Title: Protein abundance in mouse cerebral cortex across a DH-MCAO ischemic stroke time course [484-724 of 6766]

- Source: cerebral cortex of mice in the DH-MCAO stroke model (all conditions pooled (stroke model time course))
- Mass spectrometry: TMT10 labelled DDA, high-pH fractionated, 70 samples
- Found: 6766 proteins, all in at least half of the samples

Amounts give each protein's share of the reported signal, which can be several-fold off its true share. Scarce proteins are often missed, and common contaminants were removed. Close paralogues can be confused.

484. Cap2 – Adenylyl cyclase-associated protein 2 [Q9CYT6] [0.048%]
485. Slc12a5 – Solute carrier family 12 member 5 [Q91V14] [0.048%]
486. Pip4k2b – Phosphatidylinositol 5-phosphate 4-kinase type-2 beta [Q80XI4] [0.048%]
487. Hnrnpul2 – Heterogeneous nuclear ribonucleoprotein U-like protein 2 [Q00PI9] [0.048%]
488. Rab7a – Ras-related protein Rab-7a [P51150] [0.047%]
489. Eif4b – Eukaryotic translation initiation factor 4B [Q8BGD9] [0.047%]
490. Usp14 – Ubiquitin carboxyl-terminal hydrolase 14 [Q9JMA1] [0.047%]
491. Crk – Adapter molecule crk [Q64010] [0.047%]
492. Eif4h – Eukaryotic translation initiation factor 4H [Q9WUK2] [0.047%]
493. Nrxn1 – Neurexin-1 [Q9CS84] [0.047%]
494. Cacna2d1 – Voltage-dependent calcium channel subunit alpha-2/delta-1 [O08532] [0.047%]
495. Phf24 – PHD finger protein 24 [Q80TL4] [0.047%]
496. Rtn1 – Reticulon-1 [Q8K0T0] [0.047%]
497. Ass1 – Argininosuccinate synthase [P16460] [0.047%]
498. Apoa1 – Apolipoprotein A-I [Q00623] [0.047%]
499. Nudc – Nuclear migration protein nudC [O35685] [0.047%]
500. Hars1 – Histidine--tRNA ligase, cytoplasmic [Q61035] [0.047%]
501. Ppp1ca – Serine/threonine-protein phosphatase PP1-alpha catalytic subunit [P62137] [0.047%]
502. Tln2 – Talin-2 [Q71LX4] [0.046%]
503. Acaa2 – 3-ketoacyl-CoA thiolase, mitochondrial [Q8BWT1] [0.046%]
504. Crym – Ketimine reductase mu-crystallin [O54983] [0.046%]
505. Atp6v1h – V-type proton ATPase subunit H [Q8BVE3] [0.046%]
506. Psmd11 – 26S proteasome non-ATPase regulatory subunit 11 [Q8BG32] [0.046%]
507. Slk – STE20-like serine/threonine-protein kinase [O54988] [0.046%]
508. Hnrnpa1 – Heterogeneous nuclear ribonucleoprotein A1 [P49312] [0.046%]
509. Gspt1 – Eukaryotic peptide chain release factor GTP-binding subunit ERF3A [Q8R050] [0.046%]
510. Purb – Transcriptional regulator protein Pur-beta [O35295] [0.046%]
511. Ppp2r2a – Serine/threonine-protein phosphatase 2A 55 kDa regulatory subunit B alpha isoform [Q6P1F6] [0.046%]
512. Rabep1 – Rab GTPase-binding effector protein 1 [O35551] [0.046%]
513. Abr – Active breakpoint cluster region-related protein [Q5SSL4] [0.046%]
514. Cars1 – Cysteine--tRNA ligase, cytoplasmic [Q9ER72] [0.046%]
515. Dnajc6 – Auxilin [Q80TZ3] [0.046%]
516. Ncdn – Neurochondrin [Q9Z0E0] [0.045%]
517. Actc1/Acta1 – Actin, alpha cardiac muscle 1 [P68033] [0.045%]
518. Ppfia3 – Liprin-alpha-3 [P60469] [0.045%]
519. Hpca – Neuron-specific calcium-binding protein hippocalcin [P84075] [0.045%]
520. Nars1 – Asparagine--tRNA ligase, cytoplasmic [Q8BP47] [0.045%]
521. Ppib – Peptidyl-prolyl cis-trans isomerase B [P24369] [0.045%]
522. Pcp4 – Calmodulin regulator protein PCP4 [P63054] [0.045%]
523. Gart – Trifunctional purine biosynthetic protein adenosine-3 [Q64737] [0.045%]
524. Atp5pb – ATP synthase peripheral stalk subunit b, mitochondrial [Q9CQQ7] [0.045%]
525. Homer1 – Homer protein homolog 1 [Q9Z2Y3] [0.045%]
526. Esd – S-formylglutathione hydrolase [Q9R0P3] [0.045%]
527. Trim28 – Transcription intermediary factor 1-beta [Q62318] [0.045%]
528. Idh3g – Isocitrate dehydrogenase [NAD] subunit gamma 1, mitochondrial [P70404] [0.045%]
529. Ndufa9 – NADH dehydrogenase [ubiquinone] 1 alpha subcomplex subunit 9, mitochondrial [Q9DC69] [0.045%]
530. Eif3b – Eukaryotic translation initiation factor 3 subunit B [Q8JZQ9] [0.045%]
531. Ap1b1 – AP-1 complex subunit beta-1 [O35643] [0.045%]
532. Trim2 – Tripartite motif-containing protein 2 [Q9ESN6] [0.044%]
533. Gsk3b – Glycogen synthase kinase-3 beta [Q9WV60] [0.044%]
534. Sgip1 – SH3-containing GRB2-like protein 3-interacting protein 1 [Q8VD37] [0.044%]
535. Sub1 – Activated RNA polymerase II transcriptional coactivator p15 [P11031] [0.044%]
536. Ssb – Lupus La protein homolog [P32067] [0.044%]
537. Dip2b – Disco-interacting protein 2 homolog B [Q3UH60] [0.044%]
538. Nucb1 – Nucleobindin-1 [Q02819] [0.044%]
539. Otub1 – Ubiquitin thioesterase OTUB1 [Q7TQI3] [0.044%]
540. Psma7 – Proteasome subunit alpha type-7 [Q9Z2U0] [0.044%]
541. Hspa2 – Heat shock-related 70 kDa protein 2 [P17156] [0.044%]
542. Atp5pf – ATP synthase peripheral stalk subunit F6, mitochondrial [P97450] [0.044%]
543. Kiaa0513 – Uncharacterized protein KIAA0513 [Q8R0A7] [0.044%]
544. Nptn – Neuroplastin [P97300] [0.044%]
545. Akap5 – A-kinase anchor protein 5 [D3YVF0] [0.044%]
546. Clu – Clusterin [Q06890] [0.044%]
547. Gsto1 – Glutathione S-transferase omega-1 [O09131] [0.044%]
548. Psmc4 – 26S proteasome regulatory subunit 6B [P54775] [0.044%]
549. Tomm70 – Mitochondrial import receptor subunit TOM70 [Q9CZW5] [0.044%]
550. Usp7 – Ubiquitin carboxyl-terminal hydrolase 7 [Q6A4J8] [0.044%]
551. Cotl1 – Coactosin-like protein [Q9CQI6] [0.043%]
552. Tpm1 – Tropomyosin alpha-1 chain [P58771] [0.043%]
553. Upf1 – Regulator of nonsense transcripts 1 [Q9EPU0] [0.043%]
554. Cox6c – Cytochrome c oxidase subunit 6C [Q9CPQ1] [0.043%]
555. Acsf2 – Medium-chain acyl-CoA ligase ACSF2, mitochondrial [Q8VCW8] [0.043%]
556. Eef1b – Elongation factor 1-beta [O70251] [0.043%]
557. Pccb – Propionyl-CoA carboxylase beta chain, mitochondrial [Q99MN9] [0.043%]
558. Camk2b – Calcium/calmodulin-dependent protein kinase type II subunit beta [P28652] [0.043%]
559. Pip5k1c – Phosphatidylinositol 4-phosphate 5-kinase type-1 gamma [O70161] [0.043%]
560. Gnai2 – Guanine nucleotide-binding protein G(i) subunit alpha-2 [P08752] [0.043%]
561. Ptk2b – Protein-tyrosine kinase 2-beta [Q9QVP9] [0.043%]
562. Fgb – Fibrinogen beta chain [Q8K0E8] [0.043%]
563. Nherf1 – Na(+)/H(+) exchange regulatory cofactor NHE-RF1 [P70441] [0.043%]
564. Cpe – Carboxypeptidase E [Q00493] [0.043%]
565. Pcmt1 – Protein-L-isoaspartate(D-aspartate) O-methyltransferase [P23506] [0.043%]
566. Spr – Sepiapterin reductase [Q64105] [0.042%]
567. Mars1 – Methionine--tRNA ligase, cytoplasmic [Q68FL6] [0.042%]
568. Mug1 – Murinoglobulin-1 [P28665] [0.042%]
569. Dbnl – Drebrin-like protein [Q62418] [0.042%]
570. Gsn – Gelsolin [P13020] [0.042%]
571. Etfb – Electron transfer flavoprotein subunit beta [Q9DCW4] [0.042%]
572. Omg – Oligodendrocyte-myelin glycoprotein [Q63912] [0.042%]
573. Sec31a – Protein transport protein Sec31A [Q3UPL0] [0.042%]
574. Naa15 – N-alpha-acetyltransferase 15, NatA auxiliary subunit [Q80UM3] [0.042%]
575. Nsfl1c – NSFL1 cofactor p47 [Q9CZ44] [0.042%]
576. Pals2 – Protein PALS2 [Q9JLB0] [0.042%]
577. Hp – Haptoglobin [Q61646] [0.042%]
578. Canx – Calnexin [P35564] [0.042%]
579. Srrm2 – Serine/arginine repetitive matrix protein 2 [Q8BTI8] [0.042%]
580. Dhx9 – ATP-dependent RNA helicase A [O70133] [0.042%]
581. Atp6v0d1 – V-type proton ATPase subunit d 1 [P51863] [0.042%]
582. Rps19 – Small ribosomal subunit protein eS19 [Q9CZX8] [0.042%]
583. Etfa – Electron transfer flavoprotein subunit alpha, mitochondrial [Q99LC5] [0.042%]
584. Npm1 – Nucleophosmin [Q61937] [0.042%]
585. Acad9 – Complex I assembly factor ACAD9, mitochondrial [Q8JZN5] [0.041%]
586. Pdhx – Pyruvate dehydrogenase protein X component, mitochondrial [Q8BKZ9] [0.041%]
587. Ap3d1 – AP-3 complex subunit delta-1 [O54774] [0.041%]
588. Rplp0 – Large ribosomal subunit protein uL10 [P14869] [0.041%]
589. Abce1 – ATP-binding cassette sub-family E member 1 [P61222] [0.041%]
590. Phgdh – D-3-phosphoglycerate dehydrogenase [Q61753] [0.041%]
591. Pfas – Phosphoribosylformylglycinamidine synthase [Q5SUR0] [0.041%]
592. Txn – Thioredoxin [P10639] [0.041%]
593. Vdac2 – Non-selective voltage-gated ion channel VDAC2 [Q60930] [0.041%]
594. Uggt1 – UDP-glucose:glycoprotein glucosyltransferase 1 [Q6P5E4] [0.041%]
595. Kars1 – Lysine--tRNA ligase [Q99MN1] [0.041%]
596. Mbp – Myelin basic protein [P04370] [0.041%]
597. Rnpep – Aminopeptidase B [Q8VCT3] [0.041%]
598. Adss2 – Adenylosuccinate synthetase isozyme 2 [P46664] [0.041%]
599. Phb1 – Prohibitin 1 [P67778] [0.041%]
600. Septin9 – Septin-9 [Q80UG5] [0.04%]
601. Nbea – Neurobeachin [Q9EPN1] [0.04%]
602. Ddx5 – Probable ATP-dependent RNA helicase DDX5 [Q61656] [0.04%]
603. Stx1a – Syntaxin-1A [O35526] [0.04%]
604. Arpc3 – Actin-related protein 2/3 complex subunit 3 [Q9JM76] [0.04%]
605. Copb2 – Coatomer subunit beta' [O55029] [0.04%]
606. Plp1 – Myelin proteolipid protein [P60202] [0.04%]
607. Ivd – Isovaleryl-CoA dehydrogenase, mitochondrial [Q9JHI5] [0.04%]
608. Clstn1 – Calsyntenin-1 [Q9EPL2] [0.04%]
609. App – Amyloid-beta precursor protein [P12023] [0.04%]
610. Cox4i1 – Cytochrome c oxidase subunit 4 isoform 1, mitochondrial [P19783] [0.04%]
611. Ryr2 – Ryanodine receptor 2 [E9Q401] [0.04%]
612. Paics – Bifunctional phosphoribosylaminoimidazole carboxylase/phosphoribosylaminoimidazole succinocarboxamide synthetase [Q9DCL9] [0.04%]
613. Pspc1 – Paraspeckle component 1 [Q8R326] [0.04%]
614. Gphn – Gephyrin [Q8BUV3] [0.04%]
615. Cnrip1 – CB1 cannabinoid receptor-interacting protein 1 [Q5M8N0] [0.04%]
616. Adss1 – Adenylosuccinate synthetase isozyme 1 [P28650] [0.04%]
617. Hadh – Hydroxyacyl-coenzyme A dehydrogenase, mitochondrial [Q61425] [0.04%]
618. Ddx3x/D1Pas1 – ATP-dependent RNA helicase DDX3X [Q62167] [0.04%]
619. Anxa7 – Annexin A7 [Q07076] [0.04%]
620. Rabggta – Geranylgeranyl transferase type-2 subunit alpha [Q9JHK4] [0.04%]
621. Rnmt – mRNA cap guanine-N(7) methyltransferase [Q9D0L8] [0.039%]
622. Pgp – Glycerol-3-phosphate phosphatase [Q8CHP8] [0.039%]
623. Napa – Alpha-soluble NSF attachment protein [Q9DB05] [0.039%]
624. Cul1 – Cullin-1 [Q9WTX6] [0.039%]
625. Kif5b – Kinesin-1 heavy chain [Q61768] [0.039%]
626. Palm – Paralemmin-1 [Q9Z0P4] [0.039%]
627. Dlg1 – Disks large homolog 1 [Q811D0] [0.039%]
628. Anxa3 – Annexin A3 [O35639] [0.039%]
629. Sms – Spermine synthase [P97355] [0.039%]
630. Cplx1 – Complexin-1 [P63040] [0.039%]
631. Suclg2 – Succinate--CoA ligase [GDP-forming] subunit beta, mitochondrial [Q9Z2I8] [0.039%]
632. Prps1 – Ribose-phosphate pyrophosphokinase 1 [Q9D7G0] [0.039%]
633. Oplah – 5-oxoprolinase [Q8K010] [0.039%]
634. Prpf8 – Pre-mRNA-processing-splicing factor 8 [Q99PV0] [0.039%]
635. Psmd6 – 26S proteasome non-ATPase regulatory subunit 6 [Q99JI4] [0.038%]
636. Myef2 – Myelin expression factor 2 [Q8C854] [0.038%]
637. Kif2a – Kinesin-like protein KIF2A [P28740] [0.038%]
638. Calb2 – Calretinin [Q08331] [0.038%]
639. Psmb7 – Proteasome subunit beta type-7 [P70195] [0.038%]
640. Cyrib – CYFIP-related Rac1 interactor B [Q921M7] [0.038%]
641. Dlg3 – Disks large homolog 3 [P70175] [0.038%]
642. Psmc6 – 26S proteasome regulatory subunit 10B [P62334] [0.038%]
643. Prkaca – cAMP-dependent protein kinase catalytic subunit alpha [P05132] [0.038%]
644. Cox6b1 – Cytochrome c oxidase subunit 6B1 [P56391] [0.038%]
645. Nipsnap2 – Protein NipSnap homolog 2 [O55126] [0.038%]
646. Xpnpep1 – Xaa-Pro aminopeptidase 1 [Q6P1B1] [0.038%]
647. Rap1gap – Rap1 GTPase-activating protein 1 [A2ALS5] [0.038%]
648. Mpp2 – MAGUK p55 subfamily member 2 [Q9WV34] [0.038%]
649. Dync1li1 – Cytoplasmic dynein 1 light intermediate chain 1 [Q8R1Q8] [0.038%]
650. Rps4x – Small ribosomal subunit protein eS4 [P62702] [0.038%]
651. Suclg1 – Succinate--CoA ligase [ADP/GDP-forming] subunit alpha, mitochondrial [Q9WUM5] [0.038%]
652. Psmc5 – 26S proteasome regulatory subunit 8 [P62196] [0.038%]
653. Cyc1 – Cytochrome c1, heme protein, mitochondrial [Q9D0M3] [0.038%]
654. Prmt1 – Protein arginine N-methyltransferase 1 [Q9JIF0] [0.038%]
655. Wasf1 – Actin-binding protein WASF1 [Q8R5H6] [0.038%]
656. Rps11 – Small ribosomal subunit protein uS17 [P62281] [0.038%]
657. Sf3b3 – Splicing factor 3B subunit 3 [Q921M3] [0.038%]
658. Hprt1 – Hypoxanthine-guanine phosphoribosyltransferase [P00493] [0.038%]
659. Eef1d – Elongation factor 1-delta [P57776] [0.038%]
660. Ube3a – Ubiquitin-protein ligase E3A [O08759] [0.037%]
661. Rhoa – Transforming protein RhoA [Q9QUI0] [0.037%]
662. Tceal5 – Transcription elongation factor A protein-like 5 [Q8CCT4] [0.037%]
663. Erp29 – Endoplasmic reticulum resident protein 29 [P57759] [0.037%]
664. Cmpk1 – UMP-CMP kinase [Q9DBP5] [0.037%]
665. Gad1 – Glutamate decarboxylase 1 [P48318] [0.037%]
666. Lgi1 – Leucine-rich glioma-inactivated protein 1 [Q9JIA1] [0.037%]
667. Ndufa4 – Cytochrome c oxidase subunit NDUFA4 [Q62425] [0.037%]
668. Hibch – 3-hydroxyisobutyryl-CoA hydrolase, mitochondrial [Q8QZS1] [0.037%]
669. Prepl – Prolyl endopeptidase-like [Q8C167] [0.037%]
670. Pacsin2 – Protein kinase C and casein kinase substrate in neurons protein 2 [Q9WVE8] [0.037%]
671. Ank3 – Ankyrin-3 [G5E8K5] [0.037%]
672. Serpina3k – Serine protease inhibitor A3K [P07759] [0.037%]
673. Nrxn3 – Neurexin-3 [Q6P9K9] [0.037%]
674. Hspa1a – Heat shock 70 kDa protein 1A [Q61696] [0.037%]
675. Txnrd1 – Thioredoxin reductase 1, cytoplasmic [Q9JMH6] [0.037%]
676. Wdr7 – WD repeat-containing protein 7 [Q920I9] [0.037%]
677. Fubp1 – Far upstream element-binding protein 1 [Q91WJ8] [0.037%]
678. Usp15 – Ubiquitin carboxyl-terminal hydrolase 15 [Q8R5H1] [0.037%]
679. Tbcb – Tubulin-folding cofactor B [Q9D1E6] [0.037%]
680. Hgs – Hepatocyte growth factor-regulated tyrosine kinase substrate [Q99LI8] [0.037%]
681. Rdx – Radixin [P26043] [0.037%]
682. Sv2a – Synaptic vesicle glycoprotein 2A [Q9JIS5] [0.037%]
683. Lsamp – Limbic system-associated membrane protein [Q8BLK3] [0.036%]
684. Ap1g1 – AP-1 complex subunit gamma-1 [P22892] [0.036%]
685. Elob – Elongin-B [P62869] [0.036%]
686. Sugt1 – Protein SGT1 homolog [Q9CX34] [0.036%]
687. Slc25a5 – ADP/ATP translocase 2 [P51881] [0.036%]
688. RTRAF – RNA transcription, translation and transport factor protein [Q9CQE8] [0.036%]
689. Rpsa – Small ribosomal subunit protein uS2 [P14206] [0.036%]
690. Syngap1 – Ras/Rap GTPase-activating protein SynGAP [F6SEU4] [0.036%]
691. Btbd8 – BTB/POZ domain-containing protein 8 [D3YUB6] [0.036%]
692. Cfh – Complement factor H [P06909] [0.036%]
693. Phyhip – Phytanoyl-CoA hydroxylase-interacting protein [Q8K0S0] [0.036%]
694. Uqcrfs1 – Cytochrome b-c1 complex subunit Rieske, mitochondrial [Q9CR68] [0.036%]
695. Mat2a – S-adenosylmethionine synthase isoform type-2 [Q3THS6] [0.036%]
696. Acadl – Long-chain specific acyl-CoA dehydrogenase, mitochondrial [P51174] [0.036%]
697. Pde2a – cGMP-dependent 3',5'-cyclic phosphodiesterase [Q922S4] [0.036%]
698. Cops2 – COP9 signalosome complex subunit 2 [P61202] [0.036%]
699. Itsn1 – Intersectin-1 [Q9Z0R4] [0.036%]
700. Sparcl1 – SPARC-like protein 1 [P70663] [0.036%]
701. Rpl7a – Large ribosomal subunit protein eL8 [P12970] [0.036%]
702. Rpl13 – Large ribosomal subunit protein eL13 [P47963] [0.036%]
703. Abi1 – Abl interactor 1 [Q8CBW3] [0.036%]
704. Aldh1a1 – Aldehyde dehydrogenase 1A1 [P24549] [0.036%]
705. Snrnp200 – U5 small nuclear ribonucleoprotein 200 kDa helicase [Q6P4T2] [0.035%]
706. Dnm3 – Dynamin-3 [Q8BZ98] [0.035%]
707. Txnl1 – Thioredoxin-like protein 1 [Q8CDN6] [0.035%]
708. Srsf1 – Serine/arginine-rich splicing factor 1 [Q6PDM2] [0.035%]
709. Spag9 – C-Jun-amino-terminal kinase-interacting protein 4 [Q58A65] [0.035%]
710. Copa – Coatomer subunit alpha [Q8CIE6] [0.035%]
711. Psma3 – Proteasome subunit alpha type-3 [O70435] [0.035%]
712. Selenbp1/Selenbp2 – Methanethiol oxidase [P17563] [0.035%]
713. Srsf3 – Serine/arginine-rich splicing factor 3 [P84104] [0.035%]
714. Gripap1 – GRIP1-associated protein 1 [Q8VD04] [0.035%]
715. Uqcrb – Cytochrome b-c1 complex subunit 7 [Q9D855] [0.035%]
716. Nebl – LIM zinc-binding domain-containing Nebulette [Q9DC07] [0.035%]
717. Pacs1 – Phosphofurin acidic cluster sorting protein 1 [Q8K212] [0.035%]
718. Cdk5 – Cyclin-dependent kinase 5 [P49615] [0.035%]
719. Rab6a – Ras-related protein Rab-6A [P35279] [0.035%]
720. Hpcal4 – Hippocalcin-like protein 4 [Q8BGZ1] [0.035%]
721. Serpinb1a – Leukocyte elastase inhibitor A [Q9D154] [0.035%]
722. Rab14 – Ras-related protein Rab-14 [Q91V41] [0.035%]
723. Cdc42bpb – Serine/threonine-protein kinase MRCK beta [Q7TT50] [0.035%]
724. Rplp2 – Large ribosomal subunit protein P2 [P99027] [0.035%]